Title: Extracellular proteins of uninduced Bacillus subtilis 168 carrying an IsaA expression plasmid in LB culture

Bacillus subtilis 168 carrying plasmid pRAG3::isaA and the subtilin-sensing spaRK genes was grown in LB medium and kept without the subtilin inducer for 2 h in exponential phase. Proteins in the cell-free culture supernatant were captured on StrataClean beads and separated by gel before digestion.

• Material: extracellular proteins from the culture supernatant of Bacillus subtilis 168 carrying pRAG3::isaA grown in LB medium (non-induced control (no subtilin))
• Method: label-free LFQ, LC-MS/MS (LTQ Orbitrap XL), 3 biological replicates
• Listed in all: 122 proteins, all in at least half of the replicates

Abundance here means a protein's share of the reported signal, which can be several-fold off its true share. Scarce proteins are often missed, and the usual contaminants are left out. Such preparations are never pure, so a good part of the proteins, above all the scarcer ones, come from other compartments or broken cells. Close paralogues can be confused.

Rank	Gene	Name	Abundance (%)
1	wprA	Cell wall-associated protease	41
2	glpQ	Glycerophosphodiester phosphodiesterase	16
3	penP	Beta-lactamase	11
4	wapA	tRNA nuclease WapA	6.5
5	epr	Minor extracellular protease Epr	5.8
6	pbpA	Penicillin-binding protein 2A	2.5
7	ybfO	Putative hydrolase YbfO	1.6
8	pdhB	Pyruvate dehydrogenase E1 component subunit beta	1.6
9	hag	Flagellin	1.2
10	pdhC	Dihydrolipoyllysine-residue acetyltransferase component of pyruvate dehydrogenase complex	1.2
11	ybxI	Probable beta-lactamase YbxI	0.84
12	argS	Arginine--tRNA ligase	0.75
13	yvbX	Uncharacterized glycosylase YvbX	0.59
14	tasA	Major biofilm matrix component	0.57
15	csn	Chitosanase	0.56
16	pdhD	Dihydrolipoyl dehydrogenase	0.52
17	dacC	D-alanyl-D-alanine carboxypeptidase DacC	0.52
18	guaB	Inosine-5'-monophosphate dehydrogenase	0.42
19	abn2	Extracellular endo-alpha-(1->5)-L-arabinanase 2	0.33
20	yerA	Putative adenine deaminase YerA	0.33
21	eglS	Endoglucanase	0.32
22	pdhA	Pyruvate dehydrogenase E1 component subunit alpha	0.32
23	rnjA	Ribonuclease J1	0.26
24	sacC	Levanase	0.26
25	acoC	Dihydrolipoyllysine-residue acetyltransferase component of acetoin cleaving system	0.25
26	tal	Transaldolase	0.23
27	gyrA	DNA gyrase subunit A	0.21
28	lytD	Beta-N-acetylglucosaminidase	0.2
29	efeB	Deferrochelatase	0.19
30	rnjB	Ribonuclease J2	0.18
31	gcvPB	Probable glycine dehydrogenase (decarboxylating) subunit 2	0.17
32	oppA	Oligopeptide-binding protein OppA	0.17
33	srfAB	Surfactin synthase subunit 2	0.17
34	mntA	Manganese-binding lipoprotein MntA	0.16
35	ribH	6,7-dimethyl-8-ribityllumazine synthase	0.15
36	yoeB	Uncharacterized protein YoeB	0.12
37	ggt	Glutathione hydrolase proenzyme	0.12
38	yqiS	Probable phosphate butyryltransferase	0.12
39	fabZ	3-hydroxyacyl-[acyl-carrier-protein] dehydratase FabZ	0.11
40	rpoB	DNA-directed RNA polymerase subunit beta	0.11
41	pnp	Polyribonucleotide nucleotidyltransferase	0.11
42	ywaD	Aminopeptidase YwaD	0.11
43	vpr	Minor extracellular protease Vpr	0.095
44	phoA	Alkaline phosphatase 4	0.095
45	yfhC	Putative NAD(P)H nitroreductase YfhC	0.09
46	ileS	Isoleucine--tRNA ligase	0.08
47	odhA	2-oxoglutarate dehydrogenase E1 component	0.078
48	xkdK	Phage-like element PBSX protein XkdK	0.076
49	gcvPA	Probable glycine dehydrogenase (decarboxylating) subunit 1	0.069
50	topA	DNA topoisomerase 1	0.063
51	yhfE	Putative aminopeptidase YhfE	0.059
52	fhuD	Iron(3+)-hydroxamate-binding protein FhuD	0.055
53	pel	Pectate lyase	0.054
54	thrS	Threonine--tRNA ligase 1	0.048
55	rph	Ribonuclease PH	0.047
56	ypjP	Uncharacterized protein YpjP	0.046
57	hutP	Hut operon positive regulatory protein	0.044
58	xepA	Phage-like element PBSX protein XepA	0.043
59	aroC	Chorismate synthase	0.041
60	hfq	RNA-binding protein Hfq	0.04
61	yfkN	Trifunctional nucleotide phosphoesterase protein YfkN	0.037
62	xkdE	Phage-like element PBSX protein XkdE	0.035
63	bfmBB	Lipoamide acyltransferase component of branched-chain alpha-keto acid dehydrogenase complex	0.035
64	lytF	Peptidoglycan endopeptidase LytF	0.033
65	lysS	Lysine--tRNA ligase	0.032
66	ylbC	Uncharacterized membrane protein YlbC	0.032
67	yoaJ	Expansin-YoaJ	0.031
68	estA	Lipase EstA	0.031
69	comGC	Competence protein ComGC	0.028
70	xynC	Glucuronoxylanase XynC	0.027
71	yclQ	Petrobactin-binding protein YclQ	0.026
72	dacA	D-alanyl-D-alanine carboxypeptidase DacA	0.026
73	atpD	ATP synthase subunit beta	0.026
74	pbpC	Penicillin-binding protein 3	0.025
75	yjbM	GTP pyrophosphokinase YjbM	0.024
76	pbpB	Penicillin-binding protein 2B	0.023
77	atpF	ATP synthase subunit b	0.023
78	yhfQ	Putative ABC transporter substrate-binding lipoprotein YhfQ	0.023
79	tapA	TasA anchoring/assembly protein	0.022
80	parC	DNA topoisomerase 4 subunit A	0.022
81	trmB	tRNA (guanine-N(7)-)-methyltransferase	0.021
82	smc	Chromosome partition protein Smc	0.021
83	tgt	Queuine tRNA-ribosyltransferase	0.021
84	yceC	Stress response protein SCP2	0.021
85	atpA	ATP synthase subunit alpha	0.019
86	ahpC	Alkyl hydroperoxide reductase C	0.017
87	pdaC	Peptidoglycan-N-acetylmuramic acid deacetylase PdaC	0.017
88	yhcX	Probable hydrolase YhcX	0.017
89	yrpD	Uncharacterized protein YrpD	0.017
90	rpoC	DNA-directed RNA polymerase subunit beta'	0.016
91	sdpC	Sporulation delaying protein C	0.016
92	yqfO	GTP cyclohydrolase 1 type 2 homolog	0.016
93	xkdM/yqbM	Phage-like element PBSX protein XkdM	0.015
94	rbsA	Ribose import ATP-binding protein RbsA	0.015
95	pbpD	Penicillin-binding protein 4	0.015
96	lytE	Probable peptidoglycan endopeptidase LytE	0.015
97	sdhA	Succinate dehydrogenase flavoprotein subunit	0.014
98	bslA	Biofilm-surface layer protein A	0.013
99	icd	Isocitrate dehydrogenase [NADP]	0.011
100	rpoA	DNA-directed RNA polymerase subunit alpha	0.011
101	bslB	Probable biofilm-surface layer protein B	0.011
102	ylqB	Uncharacterized protein YlqB	0.011
103	metQ	Methionine-binding lipoprotein MetQ	0.011
104	yxeB	Iron(3+)-hydroxamate-binding protein YxeB	0.0099
105	tuf	Elongation factor Tu	0.0096
106	ansB	Aspartate ammonia-lyase	0.0094
107	mfd	Transcription-repair-coupling factor	0.009
108	yxkC	Uncharacterized protein YxkC	0.0081
109	citZ	Citrate synthase 2	0.008
110	katA	Vegetative catalase	0.0079
111	asnS	Asparagine--tRNA ligase	0.0068
112	ycsD	Uncharacterized protein YcsD	0.006
113	trpS	Tryptophan--tRNA ligase	0.0048
114	cshB	DEAD-box ATP-dependent RNA helicase CshB	0.0048
115	lutB	Lactate utilization protein B	0.0045
116	yjlD	NADH dehydrogenase-like protein YjlD	0.0042
117	map	Methionine aminopeptidase 1	0.0041
118	srfAC	Surfactin synthase subunit 3	0.0039
119	nfo	Probable endonuclease 4	0.0037
120	xtmA	PBSX phage terminase small subunit	0.0033
121	ftsH	ATP-dependent zinc metalloprotease FtsH	0.0024
122	lytC	N-acetylmuramoyl-L-alanine amidase LytC	0.0018

The cell-wall-associated protease WprA leads. Other secreted enzymes follow, including GlpQ, the beta-lactamase PenP, WapA and the protease Epr, as is typical of the B. subtilis exoproteome. Cytoplasmic enzymes such as the pyruvate dehydrogenase subunits also appear, most likely released by cell lysis.